## Rab12 knockout versus wild-type striatal synaptosomes in adult mice

RAB12 is a small GTPase that is phosphorylated by LRRK2, the kinase whose variants cause familial Parkinson's disease, and it helps activate LRRK2. Synaptosomes, the isolated nerve terminals, were prepared from the striatum of 3-month-old Rab12 knockout mice and wild-type littermates of both sexes. The knockout mice are hyperactive and show enhanced presynaptic release.

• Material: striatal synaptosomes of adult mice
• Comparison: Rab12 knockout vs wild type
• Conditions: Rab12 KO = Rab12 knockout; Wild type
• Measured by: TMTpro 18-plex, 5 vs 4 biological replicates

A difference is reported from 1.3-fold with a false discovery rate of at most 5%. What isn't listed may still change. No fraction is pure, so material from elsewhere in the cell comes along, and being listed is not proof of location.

Of 7818 proteins compared, 1 was higher and 1 lower in “Rab12 KO” than in “Wild type”.

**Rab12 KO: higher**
RILP-like protein 1 (Rilpl1) [Q9JJC6]: 1.5x, 5/5 agree.

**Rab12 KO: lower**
Ras-related protein Rab-12 (Rab12) [P35283]: 3.4x, 5/5 agree.

Rab12 is reduced about threefold rather than to background, which fits the ratio compression typical of isobaric-tag quantification. RILPL1, a known RAB12 effector, is modestly higher, although an immunoblot of striatal synaptosomes did not confirm this increase.